Caenorhabditis elegans rsp-8 (RRM domain-containing protein) [Q9XTZ2]

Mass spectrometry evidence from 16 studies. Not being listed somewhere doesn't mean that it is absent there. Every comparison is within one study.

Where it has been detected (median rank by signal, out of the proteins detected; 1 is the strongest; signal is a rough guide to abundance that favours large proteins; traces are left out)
  young adult [#1200 of 5200 (2 studies, 710 to 1600)]
  embryo [#790 of 1900 (1 study)]
  gonad [#980 of 2500 (1 study)]
  whole body [#1700 of 5100 (4 studies, 1200 to 2100)]
  whole animal [#1700 of 5000 (3 studies, 1300 to 3000)]
  whole organism [#1900 of 4800 (4 studies, 1300 to 2100)]

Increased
  insoluble protein aggregates from Caenorhabditis elegans; day 6 vs day 0, wild type: 2.4x (n=3)

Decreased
  whole adult C. elegans worms; day 5 vs day 1 of adulthood, wild type: 1.7x (n=4)
  whole adult C. elegans worms; daf-2(e1370) vs wild type, both at day 15 of adulthood: 3x (n=4)

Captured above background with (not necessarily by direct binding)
  immunoprecipitates from wild-type Caenorhabditis elegans at day 5 of adulthood; anti-Lys48-linked polyubiquitin IP vs anti-FLAG control IP: 6.6x (n=3)
  oligo(dT) pull-downs from young adult wild-type Caenorhabditis elegans worms; UV-crosslinked vs non-crosslinked oligo(dT) capture, wild type: 16x (n=2)
  oligo(dT) pull-downs from young adult vhl-1(ok161) mutant Caenorhabditis elegans worms; UV-crosslinked vs non-crosslinked oligo(dT) capture, vhl-1(ok161) mutant: 9.3x (n=2)

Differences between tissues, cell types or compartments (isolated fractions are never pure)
  Caenorhabditis elegans; gonad vs intestine, single-worm tissue: 5.4x higher (n=6)
  Caenorhabditis elegans; gonad vs intestine, tissue pooled from five worms: 3.1x higher (n=4)
  Caenorhabditis elegans; gonad vs intestine: 9.5x higher (n=3)